## ZNF235 (Zinc finger protein 235), Homo sapiens

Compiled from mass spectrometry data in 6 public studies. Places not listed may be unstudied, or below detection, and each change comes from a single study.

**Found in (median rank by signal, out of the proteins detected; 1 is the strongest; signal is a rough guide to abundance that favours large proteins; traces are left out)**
- PL45 cells | #1600 of 2500 (1 study)
- left ventricle | #2600 of 6700 (2 studies, 2400 to 2700)

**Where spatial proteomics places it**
- nucleus | NCI-H1975 cells, NCI-H727 cells

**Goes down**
- BCH-HSP-C01 vs DMSO vehicle, in AP4B1 knockout cells — retinoic acid-differentiated human SH-SY5Y neuroblastoma cells — quantified only in KO DMSO (n=6)

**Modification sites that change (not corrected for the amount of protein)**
- S249 phosphorylation (Q14590): copanlisib (24 h) vs vehicle control (24 h) — human pancreatic ductal adenocarcinoma cells — 2.2-fold lower (n=3)
- S249 phosphorylation (Q14590): copanlisib plus subasumstat (24 h) vs vehicle control (24 h) — human pancreatic ductal adenocarcinoma cells — 1.9-fold lower (n=3)